NR2C2AP (Nuclear receptor 2C2-associated protein), Homo sapiens [Q86WQ0]

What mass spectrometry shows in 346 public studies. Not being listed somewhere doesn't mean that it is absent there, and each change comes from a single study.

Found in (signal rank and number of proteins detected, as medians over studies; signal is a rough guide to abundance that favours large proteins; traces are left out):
• colorectal cancer organoid cells | no. 690 of 3000 (1 study)
• 2-cell embryo | no. 1200 of 6100 (1 study)
• germinal vesicle oocytes | no. 1200 of 6000 (1 study)
• blastocyst | no. 1500 of 5800 (1 study)
• OV81.2 cells | no. 1800 of 7200 (1 study)
• OVSAHO cells | no. 1700 of 5000 (1 study)
• RCC4 cells | no. 1900 of 6300 (1 study)
• HEK293 Flp-In cells | no. 2300 of 8400 (1 study)
• SK-MEL-2 cells | no. 2300 of 8000 (1 study)
• BT-20 cells | no. 1700 of 4000 (1 study)
• Jurkat cells | no. 2200 of 6700 (10 studies, middle half 2100 to 3100)
• NCI-H2030 cells | no. 2200 of 6500 (2 studies, 1900 to 2400)
• Merkel cell carcinoma xenograft tumor (Homo sapiens with Mus musculus) | no. 2900 of 11000 (1 study)
• SK-N-BE(2) cells | no. 2300 of 6600 (2 studies, 1400 to 3300)
• NCI-H1975 cells | no. 2600 of 7900 (1 study)
• OPM-2 cells | no. 2600 of 8100 (1 study)
• BEAS-2B cells | no. 1500 of 2500 (1 study)
• SK-OV-3 cells | no. 2000 of 4800 (3 studies, 1500 to 3200)
• pancreatic cancer cell lines | no. 1700 of 3500 (1 study)
• IMR-90 cells | no. 2500 of 7500 (1 study)
• H1299 cells | no. 2300 of 5900 (2 studies, 2100 to 2500)
• HUVEC-CS cells | no. 2300 of 5900 (1 study)
• MCF-7 cells | no. 2100 of 4800 (18 studies, middle half 1600 to 2800)
• jejunal enteroids | no. 2500 of 6700 (1 study)
• A431 cells | no. 2500 of 6200 (2 studies, 2300 to 2600)
• Huh-7 Lunet cells | no. 1600 of 2700 (1 study)
• lymphoma cell lines | no. 3100 of 9100 (1 study)
• HEK293A cells | no. 2100 of 4400 (1 study)
• colorectal tumor | no. 2900 of 8000 (2 studies, 470 to 5300)
• pancreatic ductal adenocarcinoma xenograft (Homo sapiens with Mus musculus) | no. 1700 of 2800 (1 study)
• MD55A3 cells | no. 2800 of 7700 (1 study)
• pancreatic stellate cells | no. 2100 of 4200 (1 study)
• SK-N-BE(2)-C cells | no. 2200 of 4700 (1 study)
• epithelial cells | no. 1800 of 2900 (1 study)
• SKOV3-IP1 cells | no. 2600 of 6300 (1 study)
• HMEC-1 cells | no. 1900 of 3300 (1 study)
• BT-474 cells | no. 3000 of 8000 (2 studies, 2100 to 3900)
• HL-60 cells | no. 2500 of 5400 (3 studies, 1000 to 3800)
• prostate cancer cells | no. 3400 of 9600 (1 study)
• SK-MEL-28 cells | no. 3600 of 11000 (1 study)
• HaCaT cells | no. 3300 of 9000 (2 studies)
• rectal cancer | no. 2200 of 4000 (1 study)
• K562 cells | no. 3000 of 7000 (10 studies, middle half 2600 to 3900)
• NCI-H660 cells | no. 3500 of 9500 (1 study)
• OCI-AML3 cells | no. 2400 of 4300 (1 study)
• colon cancer cells | no. 2800 of 6100 (1 study)
• 22Rv1 cells | no. 2900 of 6300 (4 studies, 1700 to 4000)
• OE19 cells | no. 2100 of 3200 (1 study)
• imBMEP-A cells | no. 2200 of 3500 (1 study)
• MDA-MB-231 cells | no. 2900 of 6200 (11 studies, middle half 2400 to 3900)
• MCF7-TR cells | no. 2100 of 3100 (1 study)
• HCT116 cells | no. 2900 of 6300 (19 studies, middle half 2400 to 3700)
• SK-MEL-147 cells | no. 3300 of 8000 (1 study)
• MV4-11 cells | no. 2900 of 6000 (5 studies, 1500 to 3600)
• jejunal mucosa | no. 3000 of 6400 (1 study)
• LNCaP cells | no. 3000 of 6300 (4 studies, 1300 to 3500)
• AC16 cells | no. 3100 of 6500 (2 studies, 2700 to 3400)
• T47D cells | no. 2600 of 4800 (2 studies, 2000 to 3300)
• mammary xenograft tumor (Homo sapiens with Mus musculus) | no. 3400 of 8100 (1 study)
• endometrium | no. 2400 of 4000 (1 study)
• MOLM-13 cells | no. 2900 of 5800 (3 studies, 1200 to 3800)
• MDA-MB-415 cells | no. 2400 of 4000 (1 study)
• H4 neuroglioma cells | no. 2300 of 3500 (1 study)
• LX-2 cells | no. 3300 of 7300 (2 studies, 3000 to 3600)
• LP-1 cells | no. 3500 of 8100 (1 study)
• A375 cells | no. 3300 of 7100 (6 studies, 2800 to 4400)
• ALL-SIL cells | no. 2200 of 3300 (1 study)
• THP-1 macrophages | no. 2900 of 5500 (2 studies, 2800 to 3000)
• PANC-1 cells | no. 3500 of 8200 (2 studies, 3500 to 3600)
• DLD-1 cells | no. 3800 of 9300 (2 studies, 3400 to 4200)
• 143B cells | no. 2600 of 4500 (1 study)
• memory T cells | no. 2900 of 5500 (1 study)
• CD34+ hematopoietic stem/progenitor cells | no. 3300 of 7000 (1 study)
• LPS141 cells | no. 3600 of 8200 (1 study)
• U-87 MG cells | no. 3600 of 7900 (2 studies, 2800 to 4300)
• bone marrow plasma cells | no. 2500 of 3900 (1 study)
• induced regulatory T cells | no. 2400 of 3500 (1 study)
• NBL-S cells | no. 2500 of 3900 (1 study)
• A2780 cells | no. 3500 of 7600 (2 studies, 2900 to 4200)
• T24 cells | no. 3200 of 6100 (2 studies, 1400 to 4900)
• EOL-1 cells | no. 3100 of 5900 (1 study)
• OE33 cells | no. 3000 of 5500 (1 study)
• A1847 cells | no. 2700 of 4400 (1 study)
• naive T cells | no. 3000 of 5400 (1 study)
• RKO cells | no. 3400 of 7000 (5 studies, 2800 to 4700)
• MM.1S cells | no. 3400 of 6900 (4 studies, 1400 to 4300)
• HAP1 cells | no. 3500 of 7300 (6 studies, 2600 to 4700)
• HEK293T cells | no. 3500 of 7100 (16 studies, middle half 2900 to 4300)
• keratinocytes | no. 2700 of 4200 (2 studies, 2600 to 2700)
• peripheral blood mononuclear cells | no. 3200 of 5900 (3 studies, 2100 to 4000)
• Flp-In T-REx 293 cells | no. 3800 of 8300 (1 study)
• melanoma | no. 2900 of 4800 (1 study)
• Ewing sarcoma cells | no. 3600 of 7300 (1 study)
• Kasumi-1 cells | no. 2800 of 4500 (1 study)
• SUM159PT cells | no. 3100 of 5500 (3 studies, 2200 to 3300)
• PC-3 cells | no. 3600 of 7200 (6 studies, 2000 to 4300)
• neuroblastoma cells | no. 2600 of 3800 (1 study)
• RPTEC/TERT1 cells | no. 2700 of 4000 (1 study)
• Flp-In 293 cells | no. 3800 of 7700 (1 study)
• AML cells | no. 3200 of 5700 (1 study)
• lung | no. 4000 of 8800 (3 studies, 3300 to 4700)
• jejunal enterocytes | no. 3400 of 6200 (1 study)
• mobilized peripheral blood CD34+ cells | no. 4000 of 8300 (1 study)
• COR-L24 cells | no. 4000 of 8500 (1 study)
• SK-N-BE(2) cells (Homo sapiens with Human alphaherpesvirus 3) | no. 3300 of 5600 (1 study)
• cultured cancer cells | no. 4000 of 8300 (1 study)
• U2OS cells | no. 3800 of 7600 (5 studies, 3200 to 4900)
• HEK293 cells | no. 3700 of 7200 (18 studies, middle half 3500 to 4200)
• mammary epithelial and breast cancer cell lines | no. 2900 of 4300 (1 study)
• neutrophils | no. 3100 of 5000 (1 study)
• BLM cells | no. 3900 of 7700 (1 study)
• Ramos cells | no. 3000 of 4500 (1 study)
• cancer cell lines | no. 3700 of 6900 (2 studies, 3600 to 3800)
• naive pluripotent stem cells | no. 2900 of 4300 (1 study)
• fibroblasts (Homo sapiens with human cytomegalovirus) | no. 3600 of 6600 (1 study)
• PL-21 cells | no. 3400 of 5700 (1 study)
• H441 cells | no. 4000 of 7700 (2 studies, 3600 to 4300)
• PEO1 cells | no. 3600 of 6300 (1 study)
• medulloblastoma tumor | no. 4100 of 8300 (1 study)
• breast | no. 3900 of 7300 (1 study)
• ovarian tumor | no. 4100 of 8100 (2 studies, 3900 to 4300)
• PSN1 cells | no. 4300 of 8900 (1 study)
• OECM-1 cells | no. 3700 of 6700 (1 study)
• embryonic stem cells | no. 4100 of 8100 (2 studies, 2200 to 6000)
• RPE-1 cells | no. 3100 of 4600 (1 study)
• IGROV1 cells | no. 3300 of 5200 (1 study)
• Capan-2 cells | no. 3300 of 4900 (1 study)
• GAMG cells | no. 4000 of 7400 (1 study)
• Huh7 cells | no. 4200 of 8200 (5 studies, 2300 to 4500)
• MOLT-4 cells | no. 3300 of 5000 (1 study)
• SW480 cells | no. 4200 of 8200 (4 studies, 2800 to 4600)
• cancer-associated fibroblasts | no. 3800 of 6700 (2 studies, 3200 to 4400)
• AsPC-1 cells | no. 3900 of 6700 (1 study)
• vertebra bone marrow | no. 3500 of 5400 (1 study)
• glioblastoma | no. 4300 of 8300 (2 studies, 4100 to 4500)
• CD4+ T cells | no. 4200 of 7700 (2 studies, 3300 to 5100)
• colon | no. 3300 of 4800 (1 study)
• skin organoid epidermis | no. 4000 of 7100 (1 study)
• pancreatic cancer cells | no. 4000 of 7000 (2 studies, 3900 to 4100)
• monocyte-derived macrophages | no. 3600 of 5800 (1 study)
• HepG2 cells | no. 4300 of 8000 (6 studies, 3400 to 5800)
• MDA-MB-468 cells | no. 4500 of 8800 (2 studies, 4400 to 4600)
• leukemic stem/progenitor cells | no. 4300 of 7800 (1 study)
• synovial fibroblasts | no. 3700 of 6000 (1 study)
• foreskin fibroblasts | no. 4100 of 7200 (1 study)
• A549 cells | no. 4300 of 8000 (10 studies, middle half 3900 to 4600)
• 1321N1 cells | no. 5100 of 11000 (1 study)
• CD8+ CAR-T cells | no. 3900 of 6400 (1 study)
• HT-29 cells | no. 4700 of 9100 (3 studies, 3300 to 5300)
• renal proximal tubular epithelial cells (Homo sapiens with BK polyomavirus) | no. 3900 of 6400 (1 study)
• MCF10A cells | no. 4500 of 8400 (2 studies, 4100 to 4900)
• DAOY cells | no. 4100 of 7000 (1 study)
• BJ-5ta cells | no. 4000 of 6400 (1 study)
• CaOV3 cells | no. 3500 of 5000 (1 study)
• brain microvascular endothelial cells | no. 3600 of 5300 (1 study)
• ME-1 cells | no. 3800 of 5800 (1 study)
• KG-1a cells | no. 3900 of 6000 (1 study)
• LM3 cells | no. 3600 of 5300 (1 study)
• renal proximal tubular epithelial cells | no. 4000 of 6400 (1 study)
• colon goblet cells | no. 4200 of 6800 (1 study)
• pancreas | no. 4000 of 6200 (1 study)
• SKM-1 cells | no. 3900 of 6000 (1 study)
• medulloblastoma | no. 4500 of 7700 (2 studies, 4100 to 4900)
• transplanted colon organoids | no. 4200 of 6700 (1 study)
• LS180 cells | no. 5300 of 11000 (1 study)
• pelvis bone marrow | no. 3800 of 5500 (1 study)
• MelJuSo cells | no. 4200 of 6700 (1 study)
• U-937 cells | no. 4200 of 6500 (2 studies, 3800 to 4600)
• BE(2)-C cells | no. 4500 of 7400 (1 study)
• liver metastasis | no. 4400 of 7000 (1 study)
• MEG-01 cells | no. 4500 of 7300 (2 studies, 4000 to 4900)
• SW620 cells | no. 4300 of 6800 (3 studies, 4100 to 4500)
• kidney cortex | no. 4100 of 6200 (1 study)
• RS4;11 cells | no. 4000 of 5800 (1 study)
• SW1463 cells | no. 4900 of 8600 (1 study)
• cultured breast cell line | no. 4400 of 6900 (1 study)
• OCI-AML5 cells | no. 4100 of 5900 (1 study)
• THP-1 cells | no. 4300 of 6600 (2 studies, 4000 to 4600)
• LS1034 cells | no. 4700 of 7900 (1 study)
• SH-SY5Y cells | no. 4600 of 7500 (4 studies, 3700 to 5100)
• T-REx-293 cells | no. 5100 of 8900 (1 study)
• Huh7 cells (Homo sapiens with MERS coronavirus) | no. 4400 of 6900 (1 study)
• HT-1080 cells | no. 4300 of 6500 (2 studies, 2800 to 5900)
• MIA PaCa-2 cells | no. 4200 of 6100 (5 studies, 2900 to 5100)
• liver | no. 4200 of 6100 (2 studies, 3500 to 4900)
• A-498 cells | no. 4600 of 7400 (1 study)
• mesenchymal stem cells | no. 4700 of 7500 (1 study)
• induced pluripotent stem cells | no. 4800 of 7800 (8 studies, middle half 4700 to 5100)
• GSC456 glioblastoma stem cells | no. 4600 of 7000 (1 study)
• TT cells | no. 4900 of 8100 (1 study)
• SaOS-2 cells | no. 4600 of 7000 (1 study)
• A549-hACE2 cells (Homo sapiens with Severe acute respiratory syndrome coronavirus 2) | no. 4500 of 6700 (1 study)
• iPSC-derived cardiomyocytes | no. 4500 of 6500 (1 study)
• KM12SM cells | no. 4600 of 6700 (1 study)
• fibroblasts | no. 4900 of 7600 (1 study)
• A549-hACE2 cells | no. 4600 of 6700 (1 study)
• HMy2.C1R cells | no. 5000 of 7700 (1 study)
• cerebral organoids | no. 5000 of 7800 (1 study)
• embryoid bodies | no. 4900 of 7200 (1 study)
• SW1990 cells | no. 4800 of 7000 (1 study)
• liver sinusoidal endothelial cells | no. 4800 of 6800 (1 study)
• microglia | no. 4900 of 7200 (1 study)
• trophectoderm-like cells | no. 5400 of 8600 (1 study)
• SNU-C5 cells (Homo sapiens with Escherichia coli) | no. 5600 of 9100 (1 study)
• Huh7 cells (Homo sapiens with Severe acute respiratory syndrome coronavirus 2) | no. 5300 of 7600 (1 study)
• colon organoids | no. 5200 of 7500 (1 study)
• SNU-C5 cells | no. 5400 of 8000 (1 study)
• endothelial colony forming cells | no. 5700 of 8300 (1 study)
• head and neck squamous cell carcinoma tumor | no. 6000 of 9200 (1 study)

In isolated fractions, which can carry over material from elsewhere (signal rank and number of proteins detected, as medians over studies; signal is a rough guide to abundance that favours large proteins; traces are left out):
• MDA-MB-231 cells, cytosol | no. 1100 of 4200 (1 study)
• SW480 cells, culture medium | no. 1300 of 5100 (1 study)

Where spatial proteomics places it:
• cytosol (UniProt gives nucleus) | U2OS cells, NCI-H1568 cells, HEK293 cells
• cytosol, including cytoskeleton (UniProt gives nucleus) | U251 cells

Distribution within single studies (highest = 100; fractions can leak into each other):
• haematopoietic and lymphoid cancer cell lines 100, bone cancer cell lines 87, breast cancer cell lines 58, kidney cancer cell lines 58, down to biliary tract cancer cell lines 28
• MCF7 cells 100, LCC2 cells 90, HCC70 cells 73, HCC1569 cells 68, down to BT-549 cells 50
• MCF7 cells 100, HCC1143 cells 75, BT-20 cells 74, MDA-MB-157 cells 65, down to HCC38 cells 43
• HCC2157 cells 100, MDA-MB-468 cells 63, SUM185PE cells 55, HCC1937 cells 51, down to BT-549 cells 48
• A375 cells 100, SH-4 cells 95, SK-MEL-1 cells 80, G-361 cells 50, down to RPMI-7951 cells 34
• COR-L24 cells 100, TT cells 57, KYSE-270 cells 12, SU.86.86 cells 5
• PLC/PRF/5 cells 100, PH5CH hepatocytes 61, Huh7 cells 54, SNU-387 cells 49, down to HepG2 cells 21
• NCI-H2030 cells 100, MCF7 cells 78, SK-MEL-2 cells 78, NCI-H1975 cells 63, down to BLM cells 28
• PLC/PRF/5 cells 100, PH5CH-LTm cells 70, PH5CH cells 61, PH5CM-LTb1 cells 60, down to HepG2 cells 21
• OVSAHO cells 100, SK-OV-3 cells 75, IGROV1 cells 32, CaOV3 cells 27, down to NIH:OVCAR-3 cells 8

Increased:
• human 22Rv1 prostate cancer cells | PeS-9 (4 µM, 48 h) vs DMSO vehicle | 2.2x (n=3)
• chromatin fraction of human BLaER1 cells | 24 h after induction vs uninduced, both DMSO vehicle | 1.9x (n=3)
• human Calu-3 cells | SARS-CoV-2 infection (24 h) vs mock | 1.4x (n=3)
• human CRL-1620 brain cancer cells | Plasmax vs EMEM culture medium | quantified only in Plasmax (n=3)
• cultured human cells (FamC set) | Torin vs DMSO | 1.3x (n=4)
• cultured human cells | FBL knockdown vs scrambled control, 96 h | 1.4x (n=3)
• human GSC456 glioblastoma stem cells | YRDC knockdown vs control knockdown, both in high threonine medium | 1.5x (n=4)
• human HCT116 cells with auxin-inducible degron-tagged UPF1 | auxin-induced UPF1 depletion (24 h) vs DMSO | 1.5x (n=4)
• human HEK293 cells | COX6B1 knockout vs wild type | 1.5x (n=3)
• human Hep3B hepatoma cells with endogenous PNPLA3 (HiBiT-tagged) | PNPLA3-I148M vs wild-type PNPLA3, both treated with oleic acid for 16 h | 1.3x (n=8)
• hepatic progenitor cells (day 9 of differentiation) derived from human embryonic stem cells | HNF4A DNA-binding domain deletion vs wild type, at day 9 | 1.7x (n=4)
• immature hepatocytes (day 16 of differentiation) derived from human embryonic stem cells | HNF4A DNA-binding domain deletion vs wild type, at day 16 | 2x (n=4)
• human induced pluripotent stem cells differentiated into keratinocytes in culture | passage 0 vs day 17 of differentiation | 1.5x (n=5)
• liver tissue from patients with hepatocellular carcinoma | hepatocellular carcinoma tumor vs adjacent non-tumor tissue | 1.9x (n=124)
• human LNCaP prostate cancer cells vs human RWPE-1 benign prostate epithelial cells | LNCaP prostate cancer cells vs benign RWPE-1 cells, both in MEM | 1.5x (n=3)
• human MDA-MB-231 breast cancer cells | Melbourne Medium vs conventional DMEM, both in 2D culture | 1.5x (n=4)
• hSYN1::dTomato-positive cells FACS-sorted from telencephalic organoids grown from human H9 dual reporter stem cells | day 120 vs day 40 in hSYN1::dTomato+ neurons | 1.7x (n=3)
• human induced pluripotent stem cell-derived retinal pigment epithelium monolayers | 12 h after enzymatic dissociation vs undissociated monolayer | 1.3x (n=3)
• human induced pluripotent stem cell-derived retinal pigment epithelium monolayers | 48 h after enzymatic dissociation vs undissociated monolayer | 1.7x (n=3)
• in vitro differentiated human SGBS adipocytes | 10 µM TBBPA vs DMSO (8 days) | 1.6x (n=4)
• human SK-N-BE2 neuroblastoma cells expressing Cas9 | MPP8 knockout vs non-targeting control | 1.8x (n=3)

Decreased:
• human 1BR3-hTERT immortalized fibroblasts | 6 Gy irradiation (48 h) vs untreated, in PBRM1 knockout cells | 2.2x (n=2)
• human A375 melanoma cells | CR-1-31-B (10 nM, 36 h) vs DMSO | 1.6x (n=4)
• primary B cells isolated from human peripheral blood and cultured | EBV infection (14 days) vs uninfected | 1.4x (n=3)
• primary B cells isolated from human peripheral blood and cultured | EBV infection (28 days) vs uninfected | 1.6x (n=3)
• human bone marrow reticulocytes vs human circulating reticulocytes isolated from peripheral blood | bone marrow (immature) reticulocytes vs circulating reticulocytes | 2.3x (n=4)
• human neocortex-derived neuroepithelial stem cell cultures | 30 days of differentiation vs undifferentiated stem cells | 2.6x (n=3)
• human neocortex-derived neuroepithelial stem cell cultures | 60 days of differentiation vs undifferentiated stem cells | 2.6x (n=3)
• human neocortex-derived neuroepithelial stem cell cultures | 120 days of differentiation vs undifferentiated stem cells | 2.3x (n=2)
• human gingival fibroblasts cultured in vitro | HSV-1 infection 36 h vs 0 h | 1.5x (n=3)
• human FreeStyle 293-F (HEK293) suspension cells | AAV5 triple transfection (72 h) vs mock transfection | 1.9x (n=3)
• human HFFF-TERT fibroblasts | MG132 (from 2 h after infection) vs no MG132, in vaccinia virus infection at 12 h | 1.3x (n=3)
• human imBMEP-A immortalized bone marrow erythroid progenitor cells | day 7 vs day 0 of differentiation | 1.9x (n=8)
• NP-40-soluble fraction of human IMR90 lung fibroblasts | replicative senescent vs proliferative | 1.6x (n=4)
• proliferative early-passage human IMR90 lung fibroblasts | Inflachromene (5 days) vs untreated | 2.3x (n=3)
• proliferative early-passage human IMR90 lung fibroblasts | serum starvation (0.01% FBS, 1 day) vs complete medium | 2x (n=3)
• human hiPSC-derived Ngn2-induced neurons vs human hiPSCs | Ngn2-induced neurons (18 days) vs hiPSCs | 3.8x (n=2)
• H9 human embryonic stem cells differentiating into induced neurons by NGN2 induction | day 2 vs day 0 of neuronal differentiation | 1.7x (n=2)
• H9 human embryonic stem cells differentiating into induced neurons by NGN2 induction | day 4 vs day 0 of neuronal differentiation | 1.6x (n=2)
• H9 human embryonic stem cells differentiating into induced neurons by NGN2 induction | day 6 vs day 0 of neuronal differentiation | 1.9x (n=2)
• H9 human embryonic stem cells differentiating into induced neurons by NGN2 induction | day 8 vs day 0 of neuronal differentiation | 2.6x (n=2); this study has 2 more such comparisons
• human iPSC-derived cells carrying doxycycline-inducible NGN2, cultured feeder-free | day 7 of neuronal induction vs undifferentiated iPSCs | 2.5x (n=3)
• human iPSC-derived cells carrying doxycycline-inducible NGN2, cultured feeder-free | day 14 of neuronal induction vs undifferentiated iPSCs | 3.1x (n=3)
• human KOLF2.1J iPSCs differentiated into neurons in culture | day 3 of neuronal differentiation vs undifferentiated iPSCs | 3.8x (n=5)
• human NGN3-inducible iPSC-derived neurons (NGN3m line) differentiated in culture | day 3 vs day 0 of doxycycline-induced NGN3 differentiation | 2.5x (n=3)
• human Ff-I01 iPSCs differentiated into hepatocyte-like cells in 2D culture | day 11 of differentiation vs day 0 iPSCs | 1.6x (n=3)
• human Ff-I01 iPSCs differentiated into hepatocyte-like cells in 2D culture | day 13 of differentiation vs day 0 iPSCs | 2.2x (n=3)
• human Ff-I01 iPSCs differentiated into hepatocyte-like cells in 2D culture | day 17 of differentiation vs day 0 iPSCs | 3.3x (n=2)
• human Ff-I01 iPSCs differentiated into hepatocyte-like cells in 2D culture | day 21 of differentiation vs day 0 iPSCs | 2x (n=3)
• human jejunal enteroids derived from adult stem cells | basal-out suspension culture vs Matrigel culture, both in differentiation medium for 6 days | 1.6x (n=4)
• human jejunal enteroids derived from adult stem cells | apical-out suspension culture vs Matrigel culture, both in differentiation medium for 6 days | 8.8x (n=4)
• human K562 cells with SNORD127 gene inactivated | PMA vs untreated, in SNORD127-inactivated cells | 1.6x (n=3)
• human LNCaP cells grown in charcoal-stripped serum medium | 10 nM R1881 vs ethanol vehicle | 2.4x (n=3)
• human LUHMES cells differentiated towards neurons in culture | day 15 of differentiation vs day 0, wild type | 4.9x (n=3)
• human MCF-7 breast cancer cells FACS-sorted from 3D spheroids | co-culture with neural progenitor cells vs spheroids alone | 1.6x (n=4)
• human MCF7 breast cancer cells | long-term estrogen-deprived (LTED) vs parental, both serum-starved and unstimulated | 1.8x (n=3)
• human MCF7 breast cancer cells | long-term estrogen-deprived (LTED) cells in their own estrogen-free medium vs parental cells in normal medium | 1.9x (n=3)
• human MCF7 breast cancer cells | long-term estrogen deprivation vs parental regular medium | 2.1x (n=3)
• human MDA-MB-231 breast cancer cells | palbociclib (7 days) vs DMSO, in serum-containing medium | 2.5x (n=2)
• human MDA-MB-231 breast cancer cells | palbociclib (7 days) vs DMSO, serum-free medium for the last 24 h | 1.8x (n=3)
• serum-free culture medium of human MDA-MB-231 breast cancer cells | palbociclib (7 days) vs DMSO | 1.7x (n=3)
• human MDA-MB-231 triple-negative breast cancer cells | radioresistant vs parental (radiosensitive) | 1.9x (n=3)
• human RD-ES Ewing sarcoma cells with doxycycline-inducible EWSR1-FLI1 shRNA | doxycycline-induced EWSR1-FLI1 knockdown vs untreated | 2x (n=3)
• human RPE1 cells arrested in G1 with palbociclib | palbociclib alone (enlarged) vs palbociclib plus Torin1 for 6 days | 1.5x (n=3)
• human pluripotent stem cells differentiating into cerebral organoids | 8 days vs 0 min of differentiation | 1.3x (n=4)
• human T-5H-FC#1 myxoid liposarcoma model cells transduced with lentiviral shRNA, grown as adherent monolayer cultures | GPX1 shRNA knockdown vs non-targeting control shRNA | 2x (n=3)
• human U-2 OS osteosarcoma cells | CPSF6 knockdown vs non-silencing control, both at 39 °C | 1.5x (n=4)
• human UM-Chor1 chordoma cells expressing Cas9 | TBXT-inhibiting DARPin D4 vs control DARPin E3_5, both with non-targeting sgRNA | 1.5x (n=3)
• human WaGa Merkel cell carcinoma cells | TA shRNA knockdown vs wild type (10 days) | 2.2x (n=3)

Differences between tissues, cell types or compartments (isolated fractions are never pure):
• Homo sapiens CD4+ T cells | nucleus vs cytosol, resting cells | 3.6x lower (n=3)
• Homo sapiens CD4+ T cells | membrane/organelle fraction vs cytosol, resting cells | 3x lower (n=3)
• Homo sapiens | cultured fibroblasts vs cultured keratinocytes | 5.5x lower (n=5)
• Homo sapiens | HepG2 cells vs PH5CH hepatocytes | 2.8x lower (n=3)
• Homo sapiens | Huh-7 Lunet hepatoma cells vs HEK293 cells | 2x higher (n=4)
• Homo sapiens | KURAMOCHI vs OVSAHO cells | 8.2x lower (n=6)
• Homo sapiens | fibroblast-like synoviocytes vs mesenchymal stromal cells | 1.9x higher (n=5)